Negative-mode lipidome of the midbrain in aged C57BL/6N mice

The midbrain was dissected from PBS-perfused male and female C57BL/6N mice aged 92 weeks, as one of ten regions in a brain metabolome atlas. Lipids were extracted with methanol and methyl tert-butyl ether and analysed by reversed-phase LC-MS in negative ion mode, which detects free fatty acids and anionic or ethanolamine phospholipids well.

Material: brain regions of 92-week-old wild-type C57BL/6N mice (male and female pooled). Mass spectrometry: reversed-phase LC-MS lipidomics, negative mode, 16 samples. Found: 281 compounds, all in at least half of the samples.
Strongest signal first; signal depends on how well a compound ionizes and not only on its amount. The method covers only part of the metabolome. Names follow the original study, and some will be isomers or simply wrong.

- FA 18:0
- Arachidonic acid
- PE 18:0_22:6
- GlcCer 18:1;O2/24:1
- PE O-40:7
- PE O-36:3 or PE P-36:2
- Docosahexaenoic acid
- PI 18:0_20:4
- PE 18:0_20:4
- PS 18:0_22:6
- PE P-36:1 or PE O-36:2
- PE 18:0_18:1
- Cer 36:1;O2
- PE O-41:2 or PE P-41:1
- PE O-38:3 or PE P-38:2
- PC 34:1
- PS 18:0_18:1
- PE P-34:1 or PE O-34:2
- PE O-38:2 or PE P-38:1
- PE 18:1_18:1
- PE O-38:6 or PE P-38:5
- PE O-40:8 or PE P-40:7
- PE P-38:4 or PE O-38:5
- PE O-40:6 or PE P-40:5
- PE 16:0_18:1
- FA 20:1
- PE 18:1_20:4
- PI 16:0_20:4
- PE 18:0_22:4
- FA 22:4
- PE 18:1_22:6
- PI 16:0_18:1
- PS 18:1_18:1
- PI 18:1_20:4
- PC 38:6
- GlcCer 18:1;O2/22:0
- PE O-38:5 or PE P-38:4
- PS 18:0_20:4
- PI 18:0_22:6
- PG 16:0_18:1
- GlcCer 41:1;O2
- Cer 42:2;O2
- PC 36:4
- PC 38:4
- PI 16:0_22:6
- Palmitoleic acid
- Cer 38:1;O2
- PC 36:2
- Dihomo-gamma-linolenic acid
- SM 42:2;O2
- Nervonic acid
- PE 22:4_22:6
- PI 16:0_20:1
- FA 24:0
- Linoleic acid
- PE O-36:5 or PE P-36:4
- PE O-40:3 or PE P-40:2
- LPE 20:4
- Erucic acid
- PE 18:1_20:1
- PG 22:6_22:6
- PE 18:0_20:1
- PI 18:0_22:4
- Arachidic acid
- Margaric acid
- PC 34:2
- PS 16:0_18:1
- PE O-16:0_20:4
- Behenic acid
- PE O-16:0_18:1
- PE O-34:1 or PE P-34:0
- PE O-18:0_20:4
- PE O-18:0_22:4
- LPE 22:4
- PE O-39:7 or PE P-39:6
- PE P-40:5 or PE O-40:6
- OxPS 18:0_20:5+3O
- PE O-18:0_18:1
- GlcCer 38:1;O2
- PS 16:0_22:5
- PE 16:0_22:4
- PE 18:1_20:2 or PE 20:1_18:2
- PS 22:6_22:6
- PG 16:0_16:0
- PE P-38:3 or PE O-38:4
- PE O-16:0_22:4
- FA 20:3
- PG 18:0_20:4
- PE O-36:2 or PE P-36:1
- FA 23:0
- LPI 18:0
- PE O-40:2 or PE P-40:1
- Cer 34:1;O2
- PE O-42:7 or PE P-42:6
- PE O-18:0_20:1
- SM 38:1;O2
- PE O-34:3 or PE P-34:2
- PE O-40:7 or PE P-40:6
- PE O-35:2 or PE P-35:1
- PE O-42:6 or PE P-42:5
- PE 18:0_22:5
- PE 20:1_20:4
- FA 20:2
- Cholesterol sulfate
- PS 18:0_20:3
- Cer 40:1;O2
- FA 22:5
- PI 16:0_16:0
- Lauric acid
- FA 26:1
- PS 18:0_20:1
- PC O-34:1
- PE O-42:5 or PE P-42:4
- SM 36:2;O2
- PE P-40:4 or PE O-40:5
- PE O-42:3 or PE P-42:2
- GlcCer 34:2;O2
- PE 34:2
- PE O-38:4 or PE P-38:3
- PC O-34:2
- PG 16:0_20:4
- PC 38:2
- FA 9:0
- FA 19:0
- PE 17:0_22:6
- PE O-37:3 or PE P-37:2
- PE 20:0_22:6
- FA 17:1
- PS 40:7
- PE O-40:9 or PE P-40:8
- PE O-40:5 or PE P-40:4
- PE O-37:2 or PE P-37:1
- PI 18:0_18:2
- PE 16:0_16:0
- PS 18:0_22:5
- FA 25:0
- PE O-42:8 or PE P-42:7
- PS 18:1_20:1
- OxPE 18:1_20:3+1O
- PG 18:0_18:1
- Cerotic acid
- EPA
- FA 19:1
- Pentadecylic acid
- PE 16:0_16:1
- PG 18:1_18:1
- FA 21:0
- PI 18:1_22:6
- PE 18:2_20:4
- FA 24:4
- PE O-39:5 or PE P-39:4
- PE O-32:1 or PE P-32:0
- PC 40:4
- PS 18:1_22:1
- PE O-40:4 or PE P-40:3
- PE 20:0_20:4
- PE P-39:1 or PE O-39:2
- PS 22:4_22:6
- PE O-32:2 or PE P-32:1
- PE 18:0_20:2
- PE 18:1_22:1
- FA 22:3
- PE O-37:5 or PE P-37:4
- PS 18:1_24:1
- PE O-38:1 or PE P-38:0
- PE O-38:7 or PE P-38:6
- PE O-36:1 or PE P-36:0
- PI 17:0_20:4
- PG 20:4_22:6
- PE 18:0_22:1
- PS 22:0_18:1
- LPI 20:4
- PS 17:0_18:1
- PS 17:1_18:1
- PI 20:1_20:4
- PG 18:1_20:4
- LPI 16:0
- Cer 40:2;O2
- PC 38:3
- Capric acid
- PE O-22:2_22:4 or PE P-22:1_22:4
- PE O-35:3 or PE P-35:2
- PG 17:0_18:1
- FA 24:6
- LPG 18:1
- PE 24:0_18:1
- PI 18:0_20:1
- PI 16:0_20:3
- PG 16:0_22:6
- PE 18:1_24:1
- PS 22:5_22:6
- PS 20:1_22:6
- PE 20:4_22:4
- PE O-18:0_16:0
- SM 36:0;O2
- PS O-19:0_18:1
- PI 16:0_18:2
- Montanic acid
- PS 20:4_22:6
- PE 18:1_18:3
- FA 15:0
- PE 17:1_18:1
- PC O-36:3
- LPS 22:6
- PE O-42:4 or PE P-42:3
- FA 22:2
- SM 40:1;O2
- PI 18:2_20:4
- PI O-18:1_20:4 or PI P-18:0_20:4
- PI 20:4_20:4
- LPE 22:5
- PS O-18:1_22:6 or PS P-18:0_22:6
- PI 16:0_20:5
- PG 20:4_20:4
- LPS 18:0
- PS 16:0_20:4
- PE O-42:2 or PE P-42:1
- PI O-18:2_20:4 or PI P-18:1_20:4
- PG 18:0_22:6
- PE 19:0_20:4
- PE O-18:0_22:1
- PE 23:0_18:1
- PS 20:4_20:4
- PI 20:4_22:6
- PI O-16:0_20:4
- FA 18:2
- FA 24:2
- PE 18:1_19:1
- PE O-17:0_22:6
- FA 13:0
- PS 15:1_18:1
- PG 18:1_22:6
- Cer 34:2;O2
- LPC 18:0
- LPG 22:6
- PI 20:3_20:4
- PE O-36:4 or PE P-36:3
- GM3 36:1;O2
- LPS 18:1
- PG 18:1_18:2
- PI O-18:0_20:4
- PE 34:3
- PC O-36:4
- FA 24:5
- PE O-33:2 or PE P-33:1
- Physeteric acid
- FA 21:1
- PI 19:0_20:4
- PE 17:1_20:4
- PA 16:0_18:1
- PG 16:1_18:1
- PI 17:0_22:6
- SM 42:3;O2
- PE 36:0
- PE O-37:7 or PE P-37:6
- PI O-16:0_22:6
- PE 14:0_22:6
- FA 11:0
- PG 22:4_22:6
- Cer 42:1;O2
- PE O-36:6 or PE P-36:5
- Cer 34:0;O2
- Cer 40:0;O2
- PI 16:0_16:1
- LPI 22:6
- PG 22:5_22:6
- PI 14:0_16:0
- PS 41:6
- PE O-40:1 or PE P-40:0
- FA 15:1
- PG 16:0_17:0
- PE O-18:0_20:0
- FA 16:3
- PC O-36:5
- PE 20:1_20:2 or PE 18:1_22:2
- FA 16:2
- Linolenic acid
- Cer 32:1;O2
- PE O-32:3 or PE P-32:2
- PA 16:0_20:4
- FAHFA 16:0/2:0

Most of the intact lipids near the top are PE and PS species carrying stearate with docosahexaenoate or arachidonate, together with several plasmalogen PE species. Hexosylceramide 24:1 and ceramide 36:1 are also prominent, consistent with the substantial myelinated tracts in the midbrain. Free stearic and arachidonic acids head the list, partly because they ionize strongly in this mode.